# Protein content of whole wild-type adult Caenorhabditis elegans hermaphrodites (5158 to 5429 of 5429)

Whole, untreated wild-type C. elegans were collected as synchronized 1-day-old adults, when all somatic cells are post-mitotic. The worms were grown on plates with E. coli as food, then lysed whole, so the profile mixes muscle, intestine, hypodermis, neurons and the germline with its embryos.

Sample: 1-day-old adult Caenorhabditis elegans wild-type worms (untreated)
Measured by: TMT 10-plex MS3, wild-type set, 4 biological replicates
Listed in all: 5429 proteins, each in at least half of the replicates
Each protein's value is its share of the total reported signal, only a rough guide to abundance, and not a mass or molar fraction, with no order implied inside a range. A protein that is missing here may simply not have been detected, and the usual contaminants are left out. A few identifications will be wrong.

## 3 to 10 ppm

| Symbol | Description |
| --- | --- |
| aap-1 | Phosphoinositide 3-kinase adapter subunit |
| aat-6 | Amino acid transporter protein 6 |
| acl-11 | ACyLtransferase-like |
| acs-21 | Fatty Acid CoA Synthetase family |
| ada-2 | ADA (Histone acetyltransferase complex) subunit |
| aha-1 | Aryl hydrocarbon receptor nuclear translocator homolog |
| ark-1 | Ack-related non-receptor tyrosine kinase |
| arl-8 | ADP-ribosylation factor-like protein 8B |
| ash-2 | ASH histone methyltransferase complex subunit (Drosophila absent, small or homeotic discs) |
| athp-2 | AT Hook plus PHD finger transcription factor |
| B0035.13 | Fungal lipase-type domain-containing protein |
| B0205.13 | NADH dehydrogenase [ubiquinone] 1 alpha subcomplex subunit 1 |
| B0252.1 | Protein kinase domain-containing protein |
| B0432.7 | CIP2A N-terminal domain-containing protein |
| bed-1 | BED-type zinc finger putative transcription factor |
| C01C10.2 | Uncharacterized protein |
| C01G6.4 | RING-type domain-containing protein |
| C02C2.6 | TIP41-like protein |
| C05D11.8 | FHIP family protein C05D11.8 |
| C06G1.1 | Lipid-binding serum glycoprotein C-terminal domain-containing protein |
| C07A4.3 | SCP domain-containing protein |
| C14B1.2 | Conserved plasma membrane protein |
| C23G10.7 | Probable tRNA (uracil-O(2)-)-methyltransferase |
| C23H4.7 | Carboxylic ester hydrolase |
| C24A1.3 | Uncharacterized protein |
| C25G4.3 | Ribosome-binding factor A |
| C27D8.4 | NAD-dependent epimerase/dehydratase domain-containing protein |
| C30G7.3 | MADF domain-containing protein |
| C32E12.4 | Ubiquitin carboxyl-terminal hydrolase |
| C37A2.8 | Coiled-coil domain-containing protein 174 |
| C46H11.2 | Flavin-containing monooxygenase |
| C50F4.8 | CPG4 domain-containing protein |
| C52D10.3 | DUF4140 domain-containing protein |
| C56C10.9 | 45 kDa calcium-binding protein |
| cat-1 | Uncharacterized protein |
| cdc-14 | Tyrosine-protein phosphatase cdc-14 |
| ceh-92 | C. Elegans Homeobox |
| CELE_D1007.4 | AD domain-containing protein |
| CELE_D1069.3 | Hyccin |
| CELE_F08F8.4 | N-acetyltransferase ESCO2 |
| CELE_F13H8.11 | Lipase_GDSL domain-containing protein |
| CELE_F14B8.5 | Protein kinase domain-containing protein |
| CELE_F14F9.4 | IBR domain-containing protein |
| CELE_F14H3.6 | Non-structural maintenance of chromosomes element 4 |
| CELE_F23D12.11 | GLOBIN domain-containing protein |
| CELE_F26H9.2 | Phosphatase and actin regulator 2 |
| CELE_F28E10.1 | Flocculation protein FLO11-like |
| CELE_F31D4.9 | NADH dehydrogenase [ubiquinone] 1 alpha subcomplex subunit 1 |
| CELE_F36D3.4 | Major sperm protein |
| CELE_F41C3.8 | MARVEL domain-containing protein |
| CELE_F42A9.7 | Major sperm protein |
| CELE_F43B10.1 | EF-hand domain-containing protein |
| CELE_F45G2.7 | COMM domain-containing protein |
| CELE_F46H5.2 | Protein kinase domain-containing protein |
| CELE_F52B11.5 | FTH domain-containing protein |
| CELE_F53C3.13 | Phosphatidic acid phosphatase type 2/haloperoxidase domain-containing protein |
| CELE_F54B3.1 | Protein SZT2 |
| CELE_F54D10.7 | Ubiquitin-like domain-containing protein |
| CELE_F54D5.15 | ZM domain-containing protein |
| CELE_F54D8.6 | C2H2-type domain-containing protein |
| CELE_F55F8.7 | Protein-tyrosine-phosphatase |
| CELE_F56C9.11 | Long Arms of the Bivalent protein |
| CELE_F57F4.1 | HotDog ACOT-type domain-containing protein |
| CELE_F58A6.5 | Uncharacterized protein |
| CELE_H17B01.2 | Collagen alpha-5(IV) chain |
| CELE_H43I07.1 | OPA3-like protein |
| CELE_K02B12.5 | Tonsoku-like protein |
| CELE_K06A5.1 | Chromo domain-containing protein |
| CELE_K07E8.6 | Cdc37 Hsp90 binding domain-containing protein |
| CELE_K07F5.14 | NUC153 domain-containing protein |
| CELE_K09E4.1 | Protein kinase domain-containing protein |
| CELE_K09E4.2 | dolichyl-P-Man:Man5GlcNAc2-PP-dolichol alpha-1,3-mannosyltransferase |
| CELE_K09F5.6 | Protein tincar |
| CELE_K12D12.5 | RNase H domain-containing protein |
| CELE_M01F1.9 | Arrestin_N domain-containing protein |
| CELE_M03C11.3 | PH domain-containing protein |
| CELE_M70.5 | RING-type domain-containing protein |
| CELE_R02F11.4 | Dynein axonemal light chain 1 |
| CELE_R04D3.2 | Uncharacterized protein |
| CELE_R06A4.2 | Double-strand telomeric DNA-binding proteins 1 |
| CELE_R08F11.4 | Methyltransferase domain-containing protein |
| CELE_R11E3.1 | Tyrosine-protein kinase |
| CELE_R12C12.9 | Lysosomal cobalamin transporter |
| CELE_T04A11.1 | Phenazine biosynthesis-like domain-containing protein |
| CELE_T05A12.3 | Protein SPT2 homolog |
| CELE_T08H10.3 | Uncharacterized protein |
| CELE_T12D8.5 | Secreted protein |
| CELE_T24D1.2 | RING-type domain-containing protein |
| CELE_T25B9.1 | Aminotransferase class I/classII large domain-containing protein |
| CELE_T28B4.1 | F-box domain-containing protein |
| CELE_W03F11.4 | Protein-tyrosine-phosphatase |
| CELE_W04D2.4 | C2H2-type domain-containing protein |
| CELE_Y105C5B.19 | Major sperm protein |
| CELE_Y105E8A.1 | Glutaredoxin domain-containing protein |
| CELE_Y106G6H.6 | TPR_REGION domain-containing protein |
| CELE_Y34B4A.4 | Rap guanine nucleotide exchange factor 1 |
| CELE_Y39B6A.42 | Uncharacterized protein |
| CELE_Y39F10B.1 | FIP-RBD domain-containing protein |
| CELE_Y39H10B.2 | Viral A-type inclusion protein |
| CELE_Y48G1BR.1 | SEA domain-containing protein |
| CELE_Y49F6C.8 | Mediator of RNA polymerase II transcription subunit 21 |
| CELE_Y50D4B.1 | PB1 domain-containing protein |
| CELE_Y51H7C.13 | CC domain-containing protein |
| CELE_Y54E5B.2 | WD_REPEATS_REGION domain-containing protein |
| CELE_Y54F10BM.3 | Tyrosine-protein phosphatase domain-containing protein |
| CELE_Y57A10A.31 | RING-type domain-containing protein |
| CELE_Y57E12AL.6 | Uncharacterized protein |
| CELE_Y58A7A.5 | Uncharacterized protein |
| CELE_Y6B3B.4 | S phase cyclin A-associated protein in the endoplasmic reticulum N-terminal domain-containing protein |
| CELE_Y71H2B.4 | Lipoprotein |
| CELE_Y73B6BL.31 | Sugar phosphate transporter domain-containing protein |
| CELE_Y73F8A.20 | SERPIN domain-containing protein |
| CELE_Y75B8A.8 | ARC105/Med15 mediator subunit C-terminal domain-containing protein |
| CELE_ZC581.9 | Protein kinase domain-containing protein |
| CELE_ZK265.7 | NAM-associated domain-containing protein |
| CELE_ZK970.7 | SXP/RAL-2 family protein Ani s 5-like cation-binding domain-containing protein |
| cfap-20 | Cilia- and flagella-associated protein 20 |
| chtb-1 | Chitin binding domain (ChtBD2) containing chtb-1 |
| cka-2 | Choline kinase A2 |
| clec-52 | C-type LECtin |
| clk-2 | Telomere length regulation protein clk-2 |
| crls-1 | Cardiolipin synthase (CMP-forming) |
| cst-1 | Serine/threonine-protein kinase cst-1 |
| cul-6 | Cullin-6 |
| cup-15 | Coelomocyte uptake defective protein 15 |
| cyp-13A2 | Putative cytochrome P450 CYP13A2 |
| cyp-34a4 | CYtochrome P450 family |
| D2096.6 | Uncharacterized protein D2096.6 |
| daf-4 | Cell surface receptor daf-4 |
| dhs-15 | DeHydrogenases, Short chain |
| dic-1 | DICE1 (Deleted In Cancer) homolog |
| die-1 | Dorsal Intercalation and Elongation defect |
| dkf-2 | Serine/threonine-protein kinase dkf-2 |
| duo-3 | Deubiquitylating with USP/UBP and OTU domains |
| eif-1 | Eukaryotic Initiation Factor |
| emb-27 | Cell division cycle protein 16 homolog |
| exo-1 | EXOnuclease |
| F10D7.3 | Uncharacterized monothiol glutaredoxin F10D7.3 |
| F15A4.10 | Uncharacterized protein F15A4.10 |
| F44E2.7 | Putative zinc finger protein F44E2.7 |
| far-3 | Fatty Acid/Retinol binding protein |
| figl-1 | Fidgetin-like protein 1 |
| gck-2 | Mitogen-activated protein kinase kinase kinase kinase |
| glo-2 | Biogenesis of lysosome-related organelles complex 1 subunit 6 |
| glo-4 | X-linked retinitis pigmentosa GTPase regulator homolog |
| gna-2 | Glucosamine phosphate N-Acetyl transferase |
| gpch-1 | G patch domain-containing protein 1 homolog |
| gras-1 | General receptor for phosphoinositides 1-associated scaffold protein 1 homolog |
| gyg-2 | GlYcoGenin like |
| hpo-15 | Amine oxidase domain-containing protein |
| hum-6 | Unconventional myosin heavy chain 6 |
| hum-7 | Heavy chain, Unconventional Myosin |
| igcm-3 | ImmunoGlobulin-like Cell adhesion Molecule family |
| inso-1 | INSOmniac (Drosophila sleep affecting) homolog |
| inx-17 | Innexin-17 |
| irg-3 | Infection Response protein |
| kin-15 | Receptor-like tyrosine-protein kinase kin-15 |
| kin-5 | Tyrosine-protein kinase |
| lec-10 | Galectin |
| lem-4 | Ankyrin repeat and LEM domain-containing protein 2 homolog |
| lep-2 | E3 ubiquitin-protein ligase makorin |
| let-99 | Protein let-99 |
| lig-4 | DNA ligase IV |
| lin-61 | Protein lin-61 |
| lmtr-5 | Late endosomal/lysosomal adaptor, Mapk (MAPK) and mToR (MTOR) activator homolog |
| lys-5 | Lysozyme-like protein 5 |
| madf-9 | MADF domain transcription factor |
| magu-2 | MAGUK family |
| magu-3 | MAGUK family |
| mbl-1 | Muscleblind-like protein |
| mdt-26 | TFIIS N-terminal domain-containing protein |
| meg-2 | Protein meg-2 |
| meg-3 | Uncharacterized protein |
| mfap-1 | Microfibrillar-associated protein 1 |
| mob-4 | MOB-like protein phocein |
| moc-5 | Molybdenum cofactor biosynthesis protein moc-5 |
| mrpl-16 | Mitochondrial Ribosomal Protein, Large |
| mtm-5 | Myotubularin-related protein 5 |
| nas-20 | Zinc metalloproteinase nas-20 |
| nasp-1 | Protein NASP homolog 1 |
| nmat-1 | Nicotinamide-nucleotide adenylyltransferase |
| par-6 | Partitioning defective protein 6 |
| pbo-4 | Na(+)/H(+) exchanger protein 7 |
| pid-1 | Protein pid-1 |
| ppk-3 | PIP Kinase |
| pqn-21 | Prion-like-(Q/N-rich)-domain-bearing protein |
| ptl-1 | Microtubule-associated protein |
| ptr-11 | PaTched Related family |
| pxf-1 | Rap guanine nucleotide exchange factor |
| rbg-1 | Rab3 GTPase-activating protein catalytic subunit |
| rcor-1 | REST corepressor rcor-1 |
| rde-10 | RNA interference defective protein 10 |
| rec-1 | Uncharacterized protein |
| rgs-6 | Regulator of G-protein signaling rgs-6 |
| rme-4 | Receptor Mediated Endocytosis |
| rsf-1 | Ras association domain-containing protein 1 homolog |
| sam-4 | Anaphase-promoting complex subunit 13 |
| set-31 | SET (Trithorax/polycomb) domain containing |
| sftd-3 | Vesicle transport protein |
| siah-1 | E3 ubiquitin-protein ligase siah-1 |
| skr-20 | Skp1-related protein |
| slc-25a26 | SLC (SoLute Carrier) homolog |
| smcr-8 | Guanine nucleotide exchange protein smcr-8 |
| smp-1 | Semaphorin-1A |
| sms-1 | Phosphatidylcholine:ceramide cholinephosphotransferase 1 |
| sor-1 | Sop-2-related protein 1 |
| sph-1 | SynaptoPHysin |
| sqt-1 | Cuticle collagen sqt-1 |
| sqv-3 | Xylosylprotein 4-beta-galactosyltransferase |
| srf-3 | UDP-galactose/UDP-N-acetylglucosamine transporter srf-3 |
| srp-1 | Serine or cysteine protease inhibitor |
| sut-1 | SUppressor of Tau pathology |
| syd-2 | Liprin-alpha |
| syx-2 | Putative syntaxin-2 |
| T05H10.4 | Uncharacterized protein T05H10.4 |
| tag-164 | Major sperm protein |
| tag-342 | Uncharacterized protein |
| tam-1 | Tandem Array expression Modifier |
| tbc-9 | TBC (Tre-2/Bub2/Cdc16) domain family |
| tlf-1 | TATA box-binding protein-like 1 |
| tra-1 | Sex-determining transformer protein 1 |
| trcs-2 | TRansport of membrane to Cell Surface |
| tre-4 | Trehalase |
| ttbk-2 | Tau TuBulin Kinase |
| ttr-7 | TransThyretin-Related family domain |
| ugt-21 | UDP-glucuronosyltransferase |
| vps-41 | Vacuolar protein sorting-associated protein 41 homolog |
| wago-10 | Piwi-like protein |
| wdfy-3 | WD40 and FYVE domain protein |
| wrm-1 | Armadillo repeat-containing protein wrm-1 |
| Y48A6B.3 | Putative H/ACA ribonucleoprotein complex subunit 2-like protein |

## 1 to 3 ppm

| Symbol | Protein name |
| --- | --- |
| B0511.7 | FHA domain-containing protein |
| C01B10.9 | Bis(5'-adenosyl)-triphosphatase |
| C07E3.3 | SH2 domain-containing protein |
| C32E8.5 | FHA domain-containing protein |
| C49F8.3 | Domain of unknown function DB domain-containing protein |
| ceh-20 | Homeobox protein ceh-20 |
| CELE_F32B5.6 | MIF4G domain-containing protein |
| CELE_F44G3.7 | SERPIN domain-containing protein |
| CELE_H35B03.2 | Uncharacterized protein |
| CELE_K01G5.9 | TASPase homolog |
| CELE_M88.3 | RING-type domain-containing protein |
| CELE_T19B10.5 | PDZ domain-containing protein |
| CELE_Y105E8A.20 | Methionine--tRNA ligase, mitochondrial |
| CELE_Y24F12A.1 | Deoxyribonuclease TATDN2 |
| CELE_Y61A9LA.3 | C2H2-type domain-containing protein |
| cgef-1 | CDC-42 Guanine nucleotide Exchange Factor |
| cup-14 | RUN domain-containing protein |
| dpf-1 | Dipeptidyl peptidase family member 1 |
| fbxa-65 | F-box A protein |
| gei-3 | GEX Interacting protein |
| gem-1 | Gon-2 Extragenic Modifier |
| hsp-16.48 | Heat shock protein Hsp-16.48/Hsp-16.49 |
| ima-1 | Importin subunit alpha-1 |
| lin-26 | Transcription factor lin-26 |
| M142.8 | Protein-lysine N-methyltransferase M142.8 |
| mct-5 | MonoCarboxylate Transporter family |
| mesp-1 | MEiotic SPindle |
| nhr-80 | Nuclear hormone receptor family member nhr-80 |
| oma-1 | CCCH-type zinc finger protein oma-1 |
| pqn-80 | Prion-like-(Q/N-rich)-domain-bearing protein |
| ptp-1 | Tyrosine-protein phosphatase 1 |
| ptp-3 | Protein-tyrosine-phosphatase |
| pxl-1 | Paxillin homolog 1 |
| rab-30 | RAB family |
| snf-9 | Transporter |
| sur-2 | Mediator of RNA polymerase II transcription subunit 23 |
| T19C3.5 | Uncharacterized protein T19C3.5 |
| vps-51 | Vacuolar protein sorting-associated protein 51 homolog |
| xnd-1 | X chromosome NonDisjunction factor |
| zfp-3 | Zinc Finger Protein |

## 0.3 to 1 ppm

| Gene | Name |
| --- | --- |
| T19C3.3 | Uncharacterized protein T19C3.3 |